PTEN Phosphatidylinositol 3,4,5-trisphosphate 3-phosphatase and dual-specificity protein phosphatase PTEN in Homo sapiens

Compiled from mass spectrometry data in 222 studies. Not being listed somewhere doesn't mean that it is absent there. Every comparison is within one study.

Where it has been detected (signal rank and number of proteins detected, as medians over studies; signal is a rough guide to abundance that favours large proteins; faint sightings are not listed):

* PEO1 cells; rank 750 of 6300 (1 study)
* CD8+ T cells; rank 800 of 2600 (1 study)
* pancreatic islets; rank 1700 of 6900 (1 study)
* KCNR cells; rank 2100 of 8700 (1 study)
* skin fibroblasts; rank 1700 of 5700 (3 studies, 1600 to 3000)
* exocrine pancreas; rank 2000 of 6700 (1 study)
* MAST109 cells; rank 2500 of 8700 (1 study)
* cerebral cortex; rank 2000 of 5500 (2 studies, 1300 to 2700)
* perirhinal cortex; rank 1900 of 4900 (1 study)
* differentiated neural progenitor cells; rank 2100 of 5900 (1 study)
* entorhinal cortex; rank 2000 of 4800 (1 study)
* hippocampus; rank 2100 of 5300 (1 study)
* Kasumi-1 cells; rank 1900 of 4500 (3 studies, 1500 to 2200)
* CA1 region of hippocampus; rank 2100 of 5300 (1 study)
* white matter; rank 2500 of 6900 (1 study)
* HFFF2 cells; rank 2600 of 6700 (1 study)
* Mast97 cells; rank 3000 of 8700 (1 study)
* hepatocytes; rank 2300 of 5200 (1 study)
* middle temporal gyrus; rank 1800 of 3200 (1 study)
* MV4-11 cells; rank 2600 of 6700 (5 studies, 2500 to 4100)
* sensorimotor cortex; rank 1900 of 3200 (1 study)
* cerebellum; rank 2000 of 3700 (2 studies, 1800 to 2300)
* neutrophils; rank 2400 of 5000 (1 study)
* Merkel cell carcinoma xenograft tumor (Homo sapiens with Mus musculus); rank 3600 of 11000 (1 study)
* MEL202 R625G-DEG cells; rank 3100 of 7900 (1 study)
* AML cells; rank 2900 of 6600 (1 study)
* RPE1 cells; rank 2600 of 5100 (2 studies, 1300 to 3900)
* ALL-SIL cells; rank 2100 of 3300 (1 study)
* bronchial epithelial cells; rank 2800 of 5500 (1 study)
* prefrontal cortex; rank 3500 of 8500 (1 study)
* SH-SY5Y cells; rank 3500 of 8400 (9 studies, middle half 3300 to 4200)
* bronchial epithelial cells (Homo sapiens with Severe acute respiratory syndrome-related coronavirus); rank 2900 of 5400 (1 study)
* induced neurons; rank 3400 of 7600 (3 studies, 2800 to 5200)
* iPSC-derived dopaminergic neurons; rank 3700 of 8800 (1 study)
* coronary artery smooth muscle cells; rank 2500 of 4000 (1 study)
* medulloblastoma; rank 3600 of 8200 (1 study)
* pleura; rank 2900 of 5500 (1 study)
* IMR-90 cells; rank 3400 of 7500 (1 study)
* medulloblastoma tumor; rank 3600 of 8300 (1 study)
* pericytes; rank 3200 of 6500 (1 study)
* blood neutrophils; rank 2700 of 4500 (3 studies, 2300 to 2900)
* renal proximal tubular epithelial cells (Homo sapiens with BK polyomavirus); rank 3400 of 7500 (1 study)
* HPAC cells; rank 3100 of 6100 (1 study)
* luminal progenitor cells; rank 3100 of 5800 (1 study)
* iPSC-derived neurons; rank 3500 of 7500 (2 studies, 2800 to 4200)
* HL-60 cells; rank 2800 of 4600 (2 studies, 2200 to 3300)
* cervical squamous cell carcinoma cells; rank 3300 of 6300 (1 study)
* NB4 cells; rank 2900 of 4900 (2 studies, 2000 to 3900)
* temporal cortex; rank 2900 of 4800 (2 studies, 2700 to 3100)
* OCI-AML3 cells; rank 2800 of 4300 (1 study)
* MM.1S cells; rank 3500 of 6900 (4 studies, 3000 to 4000)
* kidney tubules; rank 3000 of 5000 (1 study)
* HFFF-TERT fibroblasts (Homo sapiens with Human betaherpesvirus 5); rank 3500 of 7000 (2 studies, 3200 to 3800)
* bronchial epithelial cells (Homo sapiens with Severe acute respiratory syndrome coronavirus 2); rank 3100 of 5400 (1 study)
* peripheral blood mononuclear cells; rank 3300 of 6300 (3 studies, 2700 to 4100)
* organotypic epidermis; rank 3500 of 6700 (1 study)
* BT-474 cells; rank 3800 of 8000 (2 studies, 3200 to 4400)
* SK-N-BE(2) cells; rank 3700 of 7600 (1 study)
* MM6 cells; rank 3300 of 5900 (1 study)
* leukemic stem/progenitor cells; rank 3800 of 7800 (1 study)
* HFFF-TERT fibroblasts (Homo sapiens with human cytomegalovirus); rank 3200 of 5800 (1 study)
* renal proximal tubular epithelial cells; rank 3700 of 7500 (1 study)
* lymphoma cell lines; rank 4100 of 9100 (1 study)
* SW1463 cells; rank 4000 of 8600 (1 study)
* SEM cells; rank 3900 of 8100 (1 study)
* ME-1 cells; rank 3300 of 5800 (1 study)
* HFFF-TERT fibroblasts; rank 3600 of 6900 (2 studies)
* BT-549 cells; rank 3700 of 7000 (1 study)
* pericytes (Homo sapiens with Human immunodeficiency virus 1 with Severe acute respiratory syndrome coronavirus 2); rank 3500 of 6500 (1 study)
* lentoid bodies; rank 4100 of 8700 (1 study)
* T47D cells; rank 3600 of 6900 (1 study)
* OVCAR-3 cells; rank 4100 of 8700 (2 studies, 3700 to 4500)
* KG-1a cells; rank 3400 of 6000 (1 study)
* OV81.2 cells; rank 3700 of 7200 (1 study)
* MOLM-13 cells; rank 3900 of 7600 (2 studies, 3100 to 4700)
* iPSC-derived midbrain dopaminergic neurons; rank 3700 of 6800 (2 studies, 3600 to 3700)
* ovarian tumor; rank 4200 of 8900 (1 study)
* cultured adipocytes; rank 3500 of 6000 (1 study)
* fibroblasts; rank 3100 of 4700 (3 studies, 2000 to 3500)
* metastatic pancreatic ductal adenocarcinoma tumor; rank 3800 of 7000 (1 study)
* pericytes (Homo sapiens with Severe acute respiratory syndrome coronavirus 2); rank 3700 of 6500 (1 study)
* PANC-1 cells; rank 4000 of 7800 (3 studies, 2800 to 5200)
* NCI-H1568 cells; rank 3900 of 7200 (1 study)
* iPSC-derived microglia; rank 3700 of 6700 (2 studies, 2800 to 4700)
* OV231 cells; rank 3900 of 7200 (1 study)
* TEX cells; rank 3800 of 6800 (1 study)
* HFFF-TERT fibroblasts (Homo sapiens with Vaccinia virus); rank 3800 of 6900 (2 studies, 3700 to 3900)
* iPSC-derived cortical neurons; rank 3100 of 4600 (1 study)
* THP-1 cells; rank 3600 of 6100 (2 studies, 3000 to 4200)
* EOL-1 cells; rank 3500 of 5900 (1 study)
* Mono-Mac-6 cells; rank 3600 of 6000 (1 study)
* MDA-MB-231 cells; rank 3700 of 6400 (9 studies, middle half 3100 to 4500)
* sperm; rank 3300 of 5000 (3 studies, 2700 to 4000)
* T24 cells; rank 4100 of 7700 (2 studies, 3400 to 4800)
* breast; rank 3600 of 5900 (1 study)
* foreskin fibroblasts; rank 4000 of 7200 (1 study)
* MCF-7 cells; rank 4000 of 7200 (9 studies, middle half 3400 to 4200)
* Hs 578T cells; rank 3500 of 5500 (1 study)
* SKM-1 cells; rank 3700 of 6000 (1 study)
* LP-1 cells; rank 4300 of 8100 (1 study)
* mobilized peripheral blood CD34+ cells; rank 4300 of 8300 (1 study)
* CD34+ hematopoietic stem/progenitor cells; rank 4000 of 7000 (1 study)
* T cells; rank 3400 of 5100 (1 study)
* HFFF2 cells (Homo sapiens with Human betaherpesvirus 5); rank 3900 of 6800 (1 study)
* osteoblasts; rank 4000 of 7100 (1 study)
* choroid plexus organoids; rank 3900 of 6300 (1 study)
* KG-1 cells; rank 3800 of 6000 (1 study)
* bone marrow plasma cells; rank 3800 of 5900 (1 study)
* urothelial cells (Homo sapiens with BK polyomavirus); rank 4200 of 7500 (1 study)
* mesenchymal stem cells; rank 4100 of 6900 (2 studies, 3800 to 4400)
* NCI-H1975 cells; rank 4400 of 7900 (1 study)
* bone marrow mesenchymal stem cells; rank 4200 of 7100 (1 study)
* BE(2)-C cells; rank 4300 of 7400 (1 study)
* SUM159PT cells; rank 4000 of 6400 (1 study)
* ML-2 cells; rank 3800 of 5800 (1 study)
* Ramos cells; rank 4100 of 6600 (3 studies, 2400 to 4600)
* cardiac organoids; rank 4100 of 6600 (1 study)
* liver; rank 3900 of 6100 (3 studies, 3000 to 5200)
* T-ALL cells; rank 4400 of 7500 (1 study)
* HT-29 cells; rank 4900 of 9400 (2 studies, 4600 to 5300)
* HAP1 cells; rank 4800 of 9000 (2 studies, 4600 to 5100)
* midbrain organoids; rank 4100 of 6300 (1 study)
* urothelial cells; rank 4400 of 7500 (1 study)
* MIA PaCa-2 cells; rank 4500 of 7700 (2 studies, 4400 to 4600)
* cortical organoids; rank 4000 of 6100 (1 study)
* skin organoid epidermis; rank 4400 of 7100 (1 study)
* dermal fibroblasts; rank 4400 of 7100 (2 studies, 3300 to 5500)
* A549 cells (Homo sapiens with Influenza A virus); rank 4900 of 8800 (2 studies, 4500 to 5400)
* 22Rv1 cells; rank 4500 of 7300 (1 study)
* HMC3 cells; rank 4800 of 8200 (1 study)
* skin tumor; rank 4300 of 6500 (1 study)
* Jurkat cells; rank 4600 of 7500 (1 study)
* NALM-6 cells; rank 4800 of 8100 (1 study)
* Huh7 cells; rank 5300 of 9800 (3 studies, 3800 to 7600)
* colorectal tumor; rank 5400 of 10000 (1 study)
* placenta barrier model; rank 4600 of 7200 (1 study)
* OVCAR-8 cells; rank 4400 of 6600 (1 study)
* iPSC-derived macrophages; rank 5200 of 9100 (1 study)
* SW620 cells; rank 4500 of 6800 (1 study)
* KBM-7 cells; rank 4700 of 7500 (1 study)
* A549 cells; rank 4900 of 8100 (6 studies, 4500 to 6400)
* hTERT RPE-1 cells; rank 4900 of 7800 (2 studies, 4100 to 5600)
* HUVEC; rank 5100 of 8500 (3 studies, 4500 to 5700)
* HCT116 cells; rank 5000 of 8300 (5 studies, 2100 to 6800)
* pancreas; rank 4400 of 6400 (1 study)
* lung endothelial cells; rank 5100 of 8500 (1 study)
* HMy2.C1R cells; rank 4900 of 7700 (1 study)
* aortic endothelial cells; rank 5200 of 8600 (1 study)
* fibroblasts (Homo sapiens with Human betaherpesvirus 5); rank 4700 of 6900 (1 study)
* cardiac endothelial cells; rank 5200 of 8400 (1 study)
* iPSC-derived neural cells; rank 5100 of 8300 (1 study)
* DAOY cells; rank 4700 of 7000 (1 study)
* DLD-1 cells; rank 5400 of 8900 (3 studies, 4600 to 6300)
* lung; rank 5600 of 9800 (2 studies, 5100 to 6100)
* liver endothelial cells; rank 5200 of 8400 (1 study)
* colon organoids; rank 4700 of 6800 (1 study)
* LX-2 cells; rank 4900 of 7300 (2 studies, 4800 to 5000)
* blood outgrowth endothelial cells; rank 5200 of 8300 (1 study)
* A-498 cells; rank 4900 of 7400 (1 study)
* brain endothelial cells; rank 5300 of 8500 (1 study)
* LS180 cells; rank 6000 of 11000 (1 study)
* retinal pigment epithelium; rank 4900 of 7100 (1 study)
* kidney endothelial cells; rank 5300 of 8500 (1 study)
* HaCaT cells; rank 5500 of 9000 (2 studies, 5400 to 5700)
* giant cell tumor of bone cells; rank 4900 of 7000 (1 study)
* endothelial colony forming cells; rank 5400 of 8300 (1 study)
* HEK293 cells; rank 5500 of 8700 (5 studies, 4100 to 5800)
* JJN-3 cells; rank 5500 of 8400 (1 study)
* cultured cancer cells; rank 5500 of 8300 (1 study)
* NCI-H929 cells; rank 5600 of 8500 (1 study)
* embryonic stem cells; rank 5800 of 9000 (1 study)
* U2OS cells; rank 5800 of 8700 (2 studies, 5000 to 6600)
* embryoid bodies; rank 5900 of 9000 (1 study)
* PSN1 cells; rank 5900 of 8900 (1 study)
* HEK293T cells; rank 5800 of 8500 (5 studies, 1500 to 6800)
* A375 cells; rank 5900 of 8600 (2 studies, 5700 to 6200)
* HT-1080 cells; rank 6100 of 8900 (1 study)
* head and neck squamous cell carcinoma tumor; rank 6300 of 9200 (1 study)
* D283 Med cells; rank 6600 of 9600 (1 study)

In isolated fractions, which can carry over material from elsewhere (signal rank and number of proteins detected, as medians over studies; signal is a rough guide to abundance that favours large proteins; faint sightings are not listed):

* liver, mitochondria; rank 140 of 480 (1 study)
* blood plasma, depleted of abundant proteins; rank 660 of 3500 (2 studies, 580 to 750)
* angular gyrus, sarkosyl-insoluble fraction; rank 1600 of 7500 (1 study)
* IMR-90 cells, insoluble fraction; rank 1700 of 7300 (1 study)

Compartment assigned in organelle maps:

* cytosol; HEK293 cells, SGBS adipocytes, SGBS preadipocytes
* cytosol, including cytoskeleton; NCI-H322 cells
* cytoplasm; liver

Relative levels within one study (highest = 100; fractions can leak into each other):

* autonomic ganglia cancer cell lines 100, haematopoietic and lymphoid cancer cell lines 80, kidney cancer cell lines 69, stomach cancer cell lines 61, down to endometrium cancer cell lines 24
* MCF7 cells 100, LCC2 cells 68, HCC1187 cells 61, SK-BR-3 cells 58, down to BT-549 cells 24
* T47D cells 100, MDA-MB-157 cells 85, MCF7 cells 77, HCC1419 cells 77, down to HCC38 cells 21
* SUM185PE cells 100, MDA-MB-231 cells 84, MDA-MB-453 cells 62, HCC1599 cells 52, down to BT-549 cells 24
* foreskin fibroblasts 100, embryoid bodies 55, embryonic stem cells 55
* Kasumi-1 cells 100, MOLM-13 cells 55, MV4-11 cells 54, MM6 cells 47, down to SET-2 cells 10
* MOLT-13 cells 100, PEER cells 93, COG-LL-394h cells 80, BE-13 cells 78, down to MOLT-3 cells 11
* SK-N-AS cells 100, CAL-33 cells 40, Jurkat cells 30, HEK293T cells 17
* HPAC cells 100, AsPC-1 cells 13, MIA PaCa-2 cells 5, SW1990 cells 4, down to Panc 10.05 cells 1
* NOMO-1 cells 100, MOLM-16 cells 27, K562 cells 22

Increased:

* human 22Rv1 prostate cancer cells vs human RWPE-1 benign prostate epithelial cells | 22Rv1 prostate cancer cells vs benign RWPE-1 cells, both in MEM | 1.6x (n=3)
* primary B cells isolated from human peripheral blood and cultured | EBV infection (2 days) vs uninfected | 1.4x (n=3)
* primary B cells isolated from human peripheral blood and cultured | EBV infection (4 days) vs uninfected | 2.2x (n=3)
* primary B cells isolated from human peripheral blood and cultured | EBV infection (7 days) vs uninfected | 3x (n=3)
* primary B cells isolated from human peripheral blood and cultured | EBV infection (14 days) vs uninfected | 3.2x (n=3)
* primary B cells isolated from human peripheral blood and cultured | EBV infection (28 days) vs uninfected | 3x (n=3)
* human neocortex-derived neuroepithelial stem cell cultures | 120 days of differentiation vs undifferentiated stem cells | 1.6x (n=2)
* human HL-60 clone 15 cells | sodium butyrate plus IL-5 (5 days) vs undifferentiated | 1.7x (n=4)
* human hiPSC-derived Ngn2-induced neurons vs human hiPSCs | Ngn2-induced neurons (18 days) vs hiPSCs | 12x (n=2)
* H9 human embryonic stem cells differentiating into induced neurons by NGN2 induction | day 2 vs day 0 of neuronal differentiation | 1.6x (n=2)
* H9 human embryonic stem cells differentiating into induced neurons by NGN2 induction | day 4 vs day 0 of neuronal differentiation | 2.2x (n=2)
* H9 human embryonic stem cells differentiating into induced neurons by NGN2 induction | day 6 vs day 0 of neuronal differentiation | 2.4x (n=2)
* H9 human embryonic stem cells differentiating into induced neurons by NGN2 induction | day 8 vs day 0 of neuronal differentiation | 1.9x (n=2); this study has 2 more such comparisons
* human iPSC-derived cells carrying doxycycline-inducible NGN2, cultured feeder-free | day 7 of neuronal induction vs undifferentiated iPSCs | 2.6x (n=3)
* human iPSC-derived cells carrying doxycycline-inducible NGN2, cultured feeder-free | day 14 of neuronal induction vs undifferentiated iPSCs | 2.8x (n=3)
* human iPSC-derived macrophages (KOLF2 line) differentiated in culture | LPS (24 h) vs unstimulated | 1.8x (n=3)
* human KOLF2.1J iPSCs differentiated into neurons in culture | day 7 of neuronal differentiation vs undifferentiated iPSCs | 3.1x (n=5)
* human KOLF2.1J iPSCs differentiated into neurons in culture | day 10 of neuronal differentiation vs undifferentiated iPSCs | 4.9x (n=5)
* human KOLF2.1J iPSCs differentiated into neurons in culture | day 14 of neuronal differentiation vs undifferentiated iPSCs | 5.8x (n=5)
* human KOLF2.1J iPSCs differentiated into neurons in culture | day 21 of neuronal differentiation vs undifferentiated iPSCs | 6.1x (n=5)
* human KOLF2.1J iPSCs differentiated into neurons in culture | day 28 of neuronal differentiation vs undifferentiated iPSCs | 7.2x (n=5)
* immortalized human KM155C25 skeletal muscle satellite cells | differentiation day 3 (72 h) vs proliferating myoblasts (day -1) | 1.3x (n=3)
* immortalized human KM155C25 skeletal muscle satellite cells | differentiation day 4 (96 h) vs proliferating myoblasts (day -1) | 1.3x (n=3)
* human MDA-MB-231 triple-negative breast cancer cells | cisplatin-resistant vs cisplatin-sensitive | 1.7x (n=3)
* human OCI-Ly18 diffuse large B cell lymphoma cells | EZH2 inhibitor vs DMSO | 1.6x (n=4)
* human OCI-Ly18 diffuse large B cell lymphoma cells | DOT1L inhibitor plus EZH2 inhibitor vs DMSO | 1.6x (n=4)
* human OV231 ovarian cancer cells | wheldone (1 µM, 24 h) vs DMSO | 1.7x (n=3)
* human ReNcell neural stem cells differentiated into neurons | day 8 vs day 0 of neuronal induction, 2D culture | 1.5x (n=2)
* human ReNcell neural stem cells differentiated into neurons | day 18 vs day 0 of neuronal induction, 2D culture | 1.4x (n=2)
* human ReNcell neural stem cells differentiated into neurons | day 8 vs day 0 of neuronal induction, 3D culture | 1.5x (n=2)
* human ReNcell neural stem cells differentiated into neurons | day 18 vs day 0 of neuronal induction, 3D culture | 1.4x (n=2)
* human RPE1 cells arrested in G1 with palbociclib | palbociclib alone (enlarged) vs palbociclib plus Torin1 for 6 days | 1.4x (n=3)
* human naive pluripotent stem cells differentiated in 2D culture toward trophectoderm | 2% DMSO vs N2B27 medium without DMSO | 1.5x

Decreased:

* adrenal gland tissue from children | adrenocortical tumour vs normal adrenal tissue | 1.5x (n=32)
* human HEK293T cells | 0.2 mM CoCl2 (24 h) vs untreated | 1.6x (n=3)
* human induced pluripotent stem cells 201B7 vs human dermal fibroblasts HDF1388 in culture | iPSC 201B7 vs parental dermal fibroblasts | 3.8x (n=3)
* human LNCaP prostate cancer cells vs human RWPE-1 benign prostate epithelial cells | LNCaP prostate cancer cells vs benign RWPE-1 cells, both in MEM | quantified only in RWPE-1 MEM (n=3)
* human MCF7 breast cancer cells | co-culture with MDA-MB-231 cells (24 h, Transwell) vs culture alone | 1.3x (n=3)
* primary human myotubes differentiated in culture from skeletal muscle myoblasts in serum-free medium | IGF1 supplementation vs none, day 3 of differentiation | 2.9x (n=4)
* human PC3 prostate cancer cells vs human RWPE-1 benign prostate epithelial cells | PC3 prostate cancer cells vs benign RWPE-1 cells, both in MEM | quantified only in RWPE-1 MEM (n=3)
* in vitro differentiated human SGBS adipocytes | rosiglitazone vs DMSO (8 days) | 1.6x (n=3)
* human SH-SY5Y neuroblastoma cells | differentiated vs undifferentiated, wild type | 1.8x (n=3)
* PMA-differentiated human THP-1 macrophages vs human THP-1 cells | PMA-differentiated M0 macrophages vs undifferentiated THP-1 monocytes | 2.1x (n=3)

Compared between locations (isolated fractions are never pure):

* Homo sapiens CD4+ T cells | nucleus vs cytosol, resting cells | 3.6x lower (n=3)
* Homo sapiens CD4+ T cells | membrane/organelle fraction vs cytosol, resting cells | 2.8x lower (n=3)
* Homo sapiens | foreskin fibroblasts vs H9 embryonic stem cells | 1.8x higher (n=3)